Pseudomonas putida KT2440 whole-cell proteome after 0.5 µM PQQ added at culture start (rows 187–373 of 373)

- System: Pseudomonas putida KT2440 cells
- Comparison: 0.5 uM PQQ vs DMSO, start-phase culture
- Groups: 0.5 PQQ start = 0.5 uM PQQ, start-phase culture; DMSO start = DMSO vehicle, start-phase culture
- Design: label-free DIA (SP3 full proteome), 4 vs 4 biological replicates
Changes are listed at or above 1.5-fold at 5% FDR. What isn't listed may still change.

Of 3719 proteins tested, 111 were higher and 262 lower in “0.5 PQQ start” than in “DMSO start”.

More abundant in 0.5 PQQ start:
{"gene": "cspD", "protein": "Cold shock-like protein CspD", "fold": "1.6x", "same_direction_in": "4/4", "q": 0.004}
{"gene": "PP_1204", "protein": "Lipoprotein", "fold": "1.6x", "same_direction_in": "4/4", "q": 0.006}
{"gene": "PP_1725", "protein": "Nucleotide pyrophosphatase", "fold": "1.6x", "same_direction_in": "4/4", "q": 0.003}
{"gene": "dmoA-II", "protein": "Dimethyl-sulfide monooxygenase", "fold": "1.6x", "same_direction_in": "4/4", "q": 0.004}
{"gene": "ccmE", "protein": "Cytochrome c-type biogenesis protein CcmE", "fold": "1.6x", "same_direction_in": "4/4", "q": 0.01}
{"gene": "PP_3097", "protein": "Type VI secretion system baseplate subunit TssF", "fold": "1.6x", "same_direction_in": "4/4", "q": 0.004}
{"gene": "PP_3266", "protein": "DUF72 domain-containing protein", "fold": "1.6x", "same_direction_in": "4/4", "q": 0.01}
{"gene": "PP_3725", "protein": "Acyl-CoA dehydrogenase", "fold": "1.6x", "same_direction_in": "4/4", "q": 0.04}
{"gene": "PP_1370", "protein": "Glycosyl transferase, group 1 family protein", "fold": "1.6x", "same_direction_in": "4/4", "q": 0.006}
{"gene": "ccoN-I", "protein": "cytochrome-c oxidase", "fold": "1.6x", "same_direction_in": "4/4", "q": 0.004}
{"gene": "ccoP-I", "protein": "Cbb3-type cytochrome c oxidase subunit", "fold": "1.6x", "same_direction_in": "4/4", "q": 0.007}
{"gene": "nrdB", "protein": "Ribonucleoside-diphosphate reductase subunit beta", "fold": "1.6x", "same_direction_in": "4/4", "q": 0.003}
{"gene": "PP_2294", "protein": "Uncharacterized protein", "fold": "1.6x", "same_direction_in": "4/4", "q": 0.01}
{"gene": "PP_5487", "protein": "Uncharacterized protein", "fold": "1.5x", "same_direction_in": "4/4", "q": 0.01}
{"gene": "dppA-II", "protein": "Dipeptide ABC transporter-periplasmic binding protein", "fold": "1.5x", "same_direction_in": "4/4", "q": 0.001}
{"gene": "mexB", "protein": "Efflux pump membrane transporter", "fold": "1.5x", "same_direction_in": "4/4", "q": 0.008}
{"gene": "PP_2891", "protein": "Acetyltransferase, GNAT family", "fold": "1.5x", "same_direction_in": "4/4", "q": 0.01}
{"gene": "fdoG", "protein": "Formate dehydrogenase-O major subunit", "fold": "1.5x", "same_direction_in": "4/4", "q": 0.009}
{"gene": "fdoI", "protein": "Formate dehydrogenase-O, gamma subunit", "fold": "1.5x", "same_direction_in": "4/4", "q": 0.03}
{"gene": "PP_1161", "protein": "Lipoprotein", "fold": "1.5x", "same_direction_in": "4/4", "q": 0.03}
{"gene": "mscMB", "protein": "Mechanosensitive channel of miniconductance", "fold": "1.5x", "same_direction_in": "4/4", "q": 0.004}
{"gene": "aspC", "protein": "Aminotransferase", "fold": "1.5x", "same_direction_in": "4/4", "q": 0.004}
{"gene": "sstT", "protein": "Serine/threonine transporter SstT", "fold": "1.5x", "same_direction_in": "4/4", "q": 0.01}
{"gene": "PP_0806", "protein": "Surface adhesion protein", "fold": "1.5x", "same_direction_in": "4/4", "q": 0.004}
{"gene": "secY", "protein": "Protein translocase subunit SecY", "fold": "1.5x", "same_direction_in": "4/4", "q": 0.007}

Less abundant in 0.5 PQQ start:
{"gene_name": "PP_1663", "protein_name": "Dehydrogenase", "fold": "2.1x", "same_direction_in": "4/4", "q": 0.0009}
{"gene_name": "potF-IV", "protein_name": "Putrescine-binding periplasmic protein", "fold": "2.1x", "same_direction_in": "4/4", "q": 0.0005}
{"gene_name": "PP_2739", "protein_name": "Sensory box protein", "fold": "2.1x", "same_direction_in": "4/4", "q": 0.004}
{"gene_name": "dgcB", "protein_name": "Dimethylglycine dehydrogenase subunit", "fold": "2.1x", "same_direction_in": "3/3", "q": 0.004}
{"gene_name": "PP_2030", "protein_name": "DUF4381 domain-containing protein", "fold": "2.1x", "same_direction_in": "4/4", "q": 0.001}
{"gene_name": "PP_2124", "protein_name": "Glycosyl transferase", "fold": "2x", "same_direction_in": "4/4", "q": 0.003}
{"gene_name": "prpE", "protein_name": "Propionyl-CoA synthetase", "fold": "2x", "same_direction_in": "4/4", "q": 0.004}
{"gene_name": "artJ", "protein_name": "L-arginine ABC transporter-periplasmic binding subunit", "fold": "2x", "same_direction_in": "4/4", "q": 0.006}
{"gene_name": "flgM", "protein_name": "Negative regulator of flagellin synthesis", "fold": "2x", "same_direction_in": "3/3", "q": 0.01}
{"gene_name": "PP_3491", "protein_name": "Enoly-coenzyme A hydratase/isomerase family protein", "fold": "2x", "same_direction_in": "4/4", "q": "7e-05"}
{"gene_name": "PP_4555", "protein_name": "YCII-related domain-containing protein", "fold": "2x", "same_direction_in": "4/4", "q": 0.003}
{"gene_name": "urtE", "protein_name": "Urea ABC transporter, ATP-binding protein", "fold": "2x", "same_direction_in": "4/4", "q": 0.001}
{"gene_name": "benB", "protein_name": "Benzoate 1,2-dioxygenase subunit beta", "fold": "2x", "same_direction_in": "4/4", "q": 0.004}
{"gene_name": "PP_5480", "protein_name": "Lipoprotein", "fold": "2x", "same_direction_in": "4/4", "q": 0.05}
{"gene_name": "PP_0087", "protein_name": "DUF1161 domain-containing protein", "fold": "2x", "same_direction_in": "4/4", "q": 0.01}
{"gene_name": "PP_2264", "protein_name": "Sugar ABC transporter, periplasmic sugar-binding protein", "fold": "2x", "same_direction_in": "4/4", "q": 0.004}
{"gene_name": "mdeA", "protein_name": "L-methionine gamma-lyase", "fold": "2x", "same_direction_in": "4/4", "q": 0.001}
{"gene_name": "PP_5399", "protein_name": "Uncharacterized protein", "fold": "2x", "same_direction_in": "4/4", "q": 0.01}
{"gene_name": "PP_2709", "protein_name": "Long-chain-fatty-acid--CoA ligase", "fold": "2x", "same_direction_in": "4/4", "q": 0.0002}
{"gene_name": "metQ", "protein_name": "Methionine ABC transporter, periplasmic binding protein", "fold": "1.9x", "same_direction_in": "4/4", "q": 0.01}
{"gene_name": "PP_2907", "protein_name": "DNA-binding response regulator", "fold": "1.9x", "same_direction_in": "4/4", "q": 0.0006}
{"gene_name": "PP_2147", "protein_name": "Peptidoglycan-binding protein CsiV", "fold": "1.9x", "same_direction_in": "4/4", "q": 0.0006}
{"gene_name": "pucM", "protein_name": "5-hydroxyisourate hydrolase", "fold": "1.9x", "same_direction_in": "4/4", "q": 0.009}
{"gene_name": "ggt", "protein_name": "Glutathione hydrolase proenzyme", "fold": "1.9x", "same_direction_in": "4/4", "q": 0.02}
{"gene_name": "PP_4836", "protein_name": "Copper chaperone PCu(A)C", "fold": "1.9x", "same_direction_in": "4/4", "q": 0.007}
{"gene_name": "PP_4981", "protein_name": "UPF0312 protein PP_4981", "fold": "1.9x", "same_direction_in": "4/4", "q": 0.01}
{"gene_name": "benA", "protein_name": "Benzoate 1,2-dioxygenase subunit alpha", "fold": "1.9x", "same_direction_in": "4/4", "q": 0.009}
{"gene_name": "queD", "protein_name": "6-carboxy-5,6,7,8-tetrahydropterin synthase", "fold": "1.9x", "same_direction_in": "4/4", "q": 0.003}
{"gene_name": "oruR", "protein_name": "Transcriptional regulator, ornithine utilization", "fold": "1.9x", "same_direction_in": "4/4", "q": 0.05}
{"gene_name": "PP_3402", "protein_name": "DUF1652 domain-containing protein", "fold": "1.9x", "same_direction_in": "4/4", "q": 0.01}
{"gene_name": "fadBA", "protein_name": "3-hydroxyacyl-CoA dehydrogenase type-2", "fold": "1.9x", "same_direction_in": "4/4", "q": 0.002}
{"gene_name": "PP_4470", "protein_name": "Transcriptional regulator (Arc domain-containing)", "fold": "1.9x", "same_direction_in": "4/4", "q": 0.01}
{"gene_name": "PP_4040", "protein_name": "Enzyme of the glyoxalase family", "fold": "1.9x", "same_direction_in": "4/4", "q": 0.006}
{"gene_name": "PP_4428", "protein_name": "Amino acid ABC transporter, periplasmic amino acid-binding protein", "fold": "1.8x", "same_direction_in": "4/4", "q": 0.004}
{"gene_name": "dadA2", "protein_name": "D-amino acid dehydrogenase 2", "fold": "1.8x", "same_direction_in": "4/4", "q": 0.001}
{"gene_name": "PP_0748", "protein_name": "Cupin fold metalloprotein WbuC cupin domain-containing protein", "fold": "1.8x", "same_direction_in": "4/4", "q": 0.006}
{"gene_name": "PP_2247", "protein_name": "Endoribonuclease", "fold": "1.8x", "same_direction_in": "4/4", "q": 0.006}
{"gene_name": "PP_5156", "protein_name": "DUF4399 domain-containing protein", "fold": "1.8x", "same_direction_in": "4/4", "q": 0.003}
{"gene_name": "peaA", "protein_name": "Quinohaemoprotein amine dehydrogenase, alpha subunit", "fold": "1.8x", "same_direction_in": "4/4", "q": 0.004}
{"gene_name": "PP_2625", "protein_name": "Type VI secretion system-associated protein TagO", "fold": "1.8x", "same_direction_in": "3/3", "q": 0.009}
{"gene_name": "PP_0181", "protein_name": "TIGR02647 family protein", "fold": "1.8x", "same_direction_in": "4/4", "q": 0.0001}
{"gene_name": "PP_0175", "protein_name": "Transcriptional regulator", "fold": "1.8x", "same_direction_in": "4/4", "q": 0.006}
{"gene_name": "PP_0619", "protein_name": "Branched-chain amino acid ABC transporter, periplasmic amino acid-binding protein", "fold": "1.8x", "same_direction_in": "4/4", "q": 0.02}
{"gene_name": "PP_3665", "protein_name": "AraC family transcriptional regulator", "fold": "1.8x", "same_direction_in": "3/3", "q": 0.02}
{"gene_name": "PP_3593", "protein_name": "Amino acid ABC transporter, periplasmic binding protein", "fold": "1.8x", "same_direction_in": "4/4", "q": 0.008}
{"gene_name": "PP_3806", "protein_name": "Hydrolase, isochorismatase family", "fold": "1.8x", "same_direction_in": "4/4", "q": 0.02}
{"gene_name": "PP_2711", "protein_name": "Oxidoreductase, short-chain dehydrogenase/reductase family", "fold": "1.8x", "same_direction_in": "4/4", "q": 0.01}
{"gene_name": "amgK", "protein_name": "N-acetylmuramate/N-acetylglucosamine kinase", "fold": "1.8x", "same_direction_in": "4/4", "q": 0.0003}
{"gene_name": "PP_2575", "protein_name": "YMGG-like Gly-zipper domain-containing protein", "fold": "1.8x", "same_direction_in": "4/4", "q": 0.03}
{"gene_name": "argT", "protein_name": "Lysine / arginine / ornithine ABC transporter-periplasmic binding protein", "fold": "1.8x", "same_direction_in": "4/4", "q": 0.01}
{"gene_name": "elaA", "protein_name": "Acyltransferase", "fold": "1.8x", "same_direction_in": "4/4", "q": 0.001}
{"gene_name": "PP_1430", "protein_name": "Probable periplasmic serine endoprotease DegP-like", "fold": "1.8x", "same_direction_in": "4/4", "q": 0.0008}
{"gene_name": "PP_4881", "protein_name": "Iron ABC transporter, periplasmic iron-binding protein", "fold": "1.8x", "same_direction_in": "4/4", "q": 0.002}
{"gene_name": "PP_2710", "protein_name": "Biliverdin-producing heme oxygenase", "fold": "1.8x", "same_direction_in": "4/4", "q": 0.01}
{"gene_name": "PP_2380", "protein_name": "Transporter", "fold": "1.8x", "same_direction_in": "4/4", "q": 0.005}
{"gene_name": "PP_1660", "protein_name": "Sorbitol dehydrogenase", "fold": "1.8x", "same_direction_in": "4/4", "q": 0.02}
{"gene_name": "PP_3517", "protein_name": "DUF2950 domain-containing protein", "fold": "1.8x", "same_direction_in": "4/4", "q": 0.0008}
{"gene_name": "pilH", "protein_name": "Protein PilH", "fold": "1.8x", "same_direction_in": "4/4", "q": 0.02}
{"gene_name": "PP_3367", "protein_name": "Serine aminopeptidase S33 domain-containing protein", "fold": "1.8x", "same_direction_in": "4/4", "q": 0.005}
{"gene_name": "PP_0308", "protein_name": "Dipeptidase", "fold": "1.8x", "same_direction_in": "4/4", "q": 0.003}
{"gene_name": "PP_3234", "protein_name": "Heat shock protein, HSP20 family", "fold": "1.7x", "same_direction_in": "4/4", "q": 0.003}
{"gene_name": "PP_1038", "protein_name": "NGG1p interacting factor NIF3", "fold": "1.7x", "same_direction_in": "4/4", "q": 0.02}
{"gene_name": "ydcS", "protein_name": "Polyamine ABC transporter, periplasmic polyamine-binding protein", "fold": "1.7x", "same_direction_in": "4/4", "q": 0.0007}
{"gene_name": "PP_4289", "protein_name": "Cytochrome c domain-containing protein", "fold": "1.7x", "same_direction_in": "4/4", "q": 0.003}
{"gene_name": "PP_4817", "protein_name": "MaoC domain protein", "fold": "1.7x", "same_direction_in": "4/4", "q": 0.0002}
{"gene_name": "PP_2685", "protein_name": "Peptidase", "fold": "1.7x", "same_direction_in": "4/4", "q": 0.006}
{"gene_name": "ftsQ", "protein_name": "Cell division protein FtsQ", "fold": "1.7x", "same_direction_in": "4/4", "q": 0.02}
{"gene_name": "PP_3294", "protein_name": "Universal stress protein family", "fold": "1.7x", "same_direction_in": "4/4", "q": 0.005}
{"gene_name": "PP_1726", "protein_name": "ABC transporter, periplasmic binding protein", "fold": "1.7x", "same_direction_in": "4/4", "q": 0.01}
{"gene_name": "PP_0741", "protein_name": "DUF1722 domain-containing protein", "fold": "1.7x", "same_direction_in": "4/4", "q": 0.02}
{"gene_name": "PP_4769", "protein_name": "NYN domain-containing protein", "fold": "1.7x", "same_direction_in": "4/4", "q": 0.004}
{"gene_name": "mnaT", "protein_name": "L-amino acid N-acyltransferase", "fold": "1.7x", "same_direction_in": "4/4", "q": 0.003}
{"gene_name": "PP_2687", "protein_name": "DUF403 domain-containing protein", "fold": "1.7x", "same_direction_in": "4/4", "q": 0.001}
{"gene_name": "PP_2094", "protein_name": "Nitrate-binding protein NasS", "fold": "1.7x", "same_direction_in": "4/4", "q": 0.003}
{"gene_name": "PP_4748", "protein_name": "Amino acid ABC transporter, periplasmic amino acid-binding protein", "fold": "1.7x", "same_direction_in": "4/4", "q": 0.02}
{"gene_name": "benK", "protein_name": "Benzoate MFS transporter", "fold": "1.7x", "same_direction_in": "4/4", "q": 0.008}
{"gene_name": "PP_0505", "protein_name": "DUF3299 domain-containing protein", "fold": "1.7x", "same_direction_in": "4/4", "q": 0.001}
{"gene_name": "yhfA", "protein_name": "OsmC family protein", "fold": "1.7x", "same_direction_in": "4/4", "q": 0.004}
{"gene_name": "yiaD", "protein_name": "OmpA/MotB domain-containing protein", "fold": "1.7x", "same_direction_in": "4/4", "q": 0.002}
{"gene_name": "phoP", "protein_name": "Two component system DNA-binding transcriptional dual regulator", "fold": "1.7x", "same_direction_in": "4/4", "q": 0.001}
{"gene_name": "eco", "protein_name": "Ecotin", "fold": "1.7x", "same_direction_in": "4/4", "q": 0.005}
{"gene_name": "dadA1", "protein_name": "D-amino acid dehydrogenase 1", "fold": "1.7x", "same_direction_in": "4/4", "q": 0.004}
{"gene_name": "msrP", "protein_name": "Protein-methionine-sulfoxide reductase catalytic subunit MsrP", "fold": "1.7x", "same_direction_in": "4/4", "q": 0.009}
{"gene_name": "PP_0134", "protein_name": "BON domain-containing protein", "fold": "1.7x", "same_direction_in": "4/4", "q": 0.03}
{"gene_name": "PP_3237", "protein_name": "Universal stress protein family", "fold": "1.7x", "same_direction_in": "4/4", "q": 0.0005}
{"gene_name": "PP_5525", "protein_name": "Secreted protein", "fold": "1.7x", "same_direction_in": "4/4", "q": 0.01}
{"gene_name": "PP_0312", "protein_name": "Electron transfer flavoprotein, alpha subunit", "fold": "1.7x", "same_direction_in": "3/3", "q": 0.02}
{"gene_name": "PP_5591", "protein_name": "Uncharacterized protein", "fold": "1.7x", "same_direction_in": "4/4", "q": 0.007}
{"gene_name": "ppiA", "protein_name": "Peptidyl-prolyl cis-trans isomerase", "fold": "1.7x", "same_direction_in": "4/4", "q": 0.02}
{"gene_name": "gbcA", "protein_name": "Glycine-betaine dioxygenase subunit", "fold": "1.7x", "same_direction_in": "4/4", "q": 0.005}
{"gene_name": "PP_0262", "protein_name": "Thioesterase putative domain-containing protein", "fold": "1.7x", "same_direction_in": "4/4", "q": 0.006}
{"gene_name": "orn", "protein_name": "Oligoribonuclease", "fold": "1.7x", "same_direction_in": "4/4", "q": 0.01}
{"gene_name": "PP_3290", "protein_name": "Universal stress protein family", "fold": "1.7x", "same_direction_in": "4/4", "q": 0.008}
{"gene_name": "PP_4775", "protein_name": "Glycine zipper family protein", "fold": "1.7x", "same_direction_in": "4/4", "q": 0.04}
{"gene_name": "cigR", "protein_name": "Integral membrane protein", "fold": "1.7x", "same_direction_in": "4/4", "q": 0.05}
{"gene_name": "PP_3209", "protein_name": "Isoxanthopterin deaminase", "fold": "1.7x", "same_direction_in": "4/4", "q": 0.006}
{"gene_name": "sbp-II", "protein_name": "Sulfate ABC transporter", "fold": "1.7x", "same_direction_in": "4/4", "q": 0.02}
{"gene_name": "flhF", "protein_name": "Flagellar biosynthesis protein FlhF", "fold": "1.7x", "same_direction_in": "4/4", "q": 0.004}
{"gene_name": "PP_2097", "protein_name": "Sensory box protein", "fold": "1.7x", "same_direction_in": "4/4", "q": 0.02}
{"gene_name": "urtD", "protein_name": "Urea ABC transporter, ATP-binding protein", "fold": "1.7x", "same_direction_in": "4/4", "q": 0.008}
{"gene_name": "spuD", "protein_name": "Spermidine/putrescine ABC transporter-periplasmic subunit", "fold": "1.7x", "same_direction_in": "4/4", "q": 0.03}
{"gene_name": "PP_0994", "protein_name": "RNA polymerase sigma factor", "fold": "1.7x", "same_direction_in": "4/4", "q": 0.01}
{"gene_name": "PP_0521", "protein_name": "Solute-binding protein family 3/N-terminal domain-containing protein", "fold": "1.6x", "same_direction_in": "4/4", "q": 0.006}
{"gene_name": "PP_2481", "protein_name": "ABM domain-containing protein", "fold": "1.6x", "same_direction_in": "4/4", "q": 0.008}
{"gene_name": "fliK", "protein_name": "Flagellar hook-length control protein FliK", "fold": "1.6x", "same_direction_in": "4/4", "q": 0.009}
{"gene_name": "PP_5099", "protein_name": "DUF4426 domain-containing protein", "fold": "1.6x", "same_direction_in": "4/4", "q": 0.001}
{"gene_name": "ycfJ", "protein_name": "Regulator of flagellation", "fold": "1.6x", "same_direction_in": "4/4", "q": 0.02}
{"gene_name": "modA", "protein_name": "Molybdate-binding periplasmic protein", "fold": "1.6x", "same_direction_in": "4/4", "q": 0.03}
{"gene_name": "PP_5332", "protein_name": "Putative glucose-6-phosphate 1-epimerase", "fold": "1.6x", "same_direction_in": "4/4", "q": 0.007}
{"gene_name": "sbp-I", "protein_name": "Sulfate ABC transporter", "fold": "1.6x", "same_direction_in": "4/4", "q": 0.007}
{"gene_name": "PP_2233", "protein_name": "Hydrolase, isochorismatase family", "fold": "1.6x", "same_direction_in": "4/4", "q": 0.003}
{"gene_name": "PP_5008", "protein_name": "Poly granule-associated protein", "fold": "1.6x", "same_direction_in": "4/4", "q": 0.007}
{"gene_name": "PP_4435", "protein_name": "RidA family protein", "fold": "1.6x", "same_direction_in": "4/4", "q": 0.02}
{"gene_name": "PP_1207", "protein_name": "HIT domain-containing protein", "fold": "1.6x", "same_direction_in": "4/4", "q": 0.0008}
{"gene_name": "davB", "protein_name": "Lysine 2-monooxygenase", "fold": "1.6x", "same_direction_in": "4/4", "q": 0.004}
{"gene_name": "PP_1163", "protein_name": "Oxidoreductase, FAD-binding", "fold": "1.6x", "same_direction_in": "4/4", "q": 0.03}
{"gene_name": "PP_3214", "protein_name": "Nucleoside-binding outer membrane protein", "fold": "1.6x", "same_direction_in": "2/2", "q": 0.04}
{"gene_name": "fdxA", "protein_name": "Ferredoxin 1", "fold": "1.6x", "same_direction_in": "4/4", "q": 0.02}
{"gene_name": "PP_0893", "protein_name": "ThiJ/PfpI family protein", "fold": "1.6x", "same_direction_in": "4/4", "q": 0.007}
{"gene_name": "ppnP", "protein_name": "Pyrimidine/purine nucleoside phosphorylase", "fold": "1.6x", "same_direction_in": "4/4", "q": 0.02}
{"gene_name": "PP_1548", "protein_name": "Co-chaperone DjlA N-terminal domain-containing protein", "fold": "1.6x", "same_direction_in": "4/4", "q": 0.006}
{"gene_name": "PP_0544", "protein_name": "Ethanolamine transporter", "fold": "1.6x", "same_direction_in": "4/4", "q": 0.01}
{"gene_name": "PP_5333", "protein_name": "Lipoprotein", "fold": "1.6x", "same_direction_in": "4/4", "q": 0.009}
{"gene_name": "PP_3174", "protein_name": "Oxidoreductase", "fold": "1.6x", "same_direction_in": "4/4", "q": 0.004}
{"gene_name": "fliY", "protein_name": "Periplasmic cystine-binding protein", "fold": "1.6x", "same_direction_in": "4/4", "q": 0.03}
{"gene_name": "PP_5024", "protein_name": "Amino acid ABC transporter, periplasmic amino acid-binding protein", "fold": "1.6x", "same_direction_in": "4/4", "q": 0.001}
{"gene_name": "mucB", "protein_name": "Sigma factor AlgU regulatory protein MucB", "fold": "1.6x", "same_direction_in": "4/4", "q": 0.003}
{"gene_name": "tusE", "protein_name": "Sulfurtransferase", "fold": "1.6x", "same_direction_in": "4/4", "q": 0.02}
{"gene_name": "PP_4163", "protein_name": "DUF4892 domain-containing protein", "fold": "1.6x", "same_direction_in": "4/4", "q": 0.02}
{"gene_name": "pvdN", "protein_name": "Pyoverdine biosynthesis related protein", "fold": "1.6x", "same_direction_in": "4/4", "q": 0.007}
{"gene_name": "hisA", "protein_name": "1-(5-phosphoribosyl)-5-[(5-phosphoribosylamino)methylideneamino] imidazole-4-carboxamide isomerase", "fold": "1.6x", "same_direction_in": "4/4", "q": 0.04}
{"gene_name": "PP_0307", "protein_name": "Lysozyme inhibitor LprI N-terminal domain-containing protein", "fold": "1.6x", "same_direction_in": "4/4", "q": 0.02}
{"gene_name": "PP_2934", "protein_name": "Dienelactone hydrolase", "fold": "1.6x", "same_direction_in": "4/4", "q": 0.02}
{"gene_name": "ppiC-I", "protein_name": "Peptidyl-prolyl cis-trans isomerase C (Rotamase C)", "fold": "1.6x", "same_direction_in": "3/3", "q": 0.01}
{"gene_name": "PP_1686", "protein_name": "Glutathione peroxidase", "fold": "1.6x", "same_direction_in": "4/4", "q": 0.009}
{"gene_name": "PP_4377", "protein_name": "Flagellin FlaG", "fold": "1.6x", "same_direction_in": "4/4", "q": 0.002}
{"gene_name": "PP_2569", "protein_name": "Metabolite MFS transporter, MHS family", "fold": "1.6x", "same_direction_in": "4/4", "q": 0.004}
{"gene_name": "PP_3759", "protein_name": "Methylesterase, CheB-like", "fold": "1.6x", "same_direction_in": "4/4", "q": 0.04}
{"gene_name": "yghU", "protein_name": "GSH-dependent disulfide bond oxidoreductase", "fold": "1.6x", "same_direction_in": "4/4", "q": 0.006}
{"gene_name": "iscX", "protein_name": "Donor of Fe2+ and regulator of cysteine desulfurase activity", "fold": "1.6x", "same_direction_in": "4/4", "q": 0.009}
{"gene_name": "PP_4768", "protein_name": "Exonuclease", "fold": "1.6x", "same_direction_in": "4/4", "q": 0.001}
{"gene_name": "PP_2941", "protein_name": "Abasic site processing protein", "fold": "1.6x", "same_direction_in": "4/4", "q": 0.01}
{"gene_name": "PP_4932", "protein_name": "D-arabinose 1-dehydrogenase", "fold": "1.6x", "same_direction_in": "4/4", "q": 0.007}
{"gene_name": "mdh", "protein_name": "Probable malate dehydrogenase", "fold": "1.6x", "same_direction_in": "4/4", "q": 0.003}
{"gene_name": "sfnA", "protein_name": "Acyl-CoA dehydrogenase/oxidase family protein", "fold": "1.6x", "same_direction_in": "4/4", "q": 0.05}
{"gene_name": "PP_3156", "protein_name": "Universal stress protein family", "fold": "1.6x", "same_direction_in": "4/4", "q": 0.006}
{"gene_name": "ilvE", "protein_name": "Branched-chain-amino-acid aminotransferase", "fold": "1.5x", "same_direction_in": "4/4", "q": 0.001}
{"gene_name": "erpA", "protein_name": "Iron-sulfur cluster insertion protein ErpA", "fold": "1.5x", "same_direction_in": "4/4", "q": 0.006}
{"gene_name": "PP_1795", "protein_name": "Uncharacterized protein", "fold": "1.5x", "same_direction_in": "4/4", "q": 0.03}
{"gene_name": "PP_2203", "protein_name": "Metal-binding protein", "fold": "1.5x", "same_direction_in": "4/4", "q": 0.03}
{"gene_name": "trhO", "protein_name": "tRNA uridine(34) hydroxylase", "fold": "1.5x", "same_direction_in": "4/4", "q": 0.04}
{"gene_name": "rbsB", "protein_name": "Ribose ABC transporter, periplasmic ribose-binding subunit", "fold": "1.5x", "same_direction_in": "4/4", "q": 0.03}
{"gene_name": "PP_0750", "protein_name": "Aminopeptidase", "fold": "1.5x", "same_direction_in": "4/4", "q": 0.001}
{"gene_name": "cbcX", "protein_name": "Choline / betaine / carnitine ABC transporter-substrate binding protein", "fold": "1.5x", "same_direction_in": "4/4", "q": 0.0009}
{"gene_name": "nadD", "protein_name": "Probable nicotinate-nucleotide adenylyltransferase", "fold": "1.5x", "same_direction_in": "4/4", "q": 0.01}
{"gene_name": "bolA", "protein_name": "DNA-binding transcriptional dual regulator", "fold": "1.5x", "same_direction_in": "4/4", "q": 0.02}
{"gene_name": "plpB", "protein_name": "NLPA lipoprotein", "fold": "1.5x", "same_direction_in": "4/4", "q": 0.04}
{"gene_name": "lolA", "protein_name": "Outer-membrane lipoprotein carrier protein", "fold": "1.5x", "same_direction_in": "4/4", "q": 0.02}
{"gene_name": "imm", "protein_name": "Colicin-E7 immunity protein", "fold": "1.5x", "same_direction_in": "4/4", "q": 0.01}
{"gene_name": "PP_2688", "protein_name": "Circularly permuted type 2 ATP-grasp protein", "fold": "1.5x", "same_direction_in": "4/4", "q": 0.03}
{"gene_name": "PP_2461", "protein_name": "Transcriptional regulator", "fold": "1.5x", "same_direction_in": "4/4", "q": 0.01}
{"gene_name": "PP_2500", "protein_name": "Plasmid stabilization protein", "fold": "1.5x", "same_direction_in": "4/4", "q": 0.03}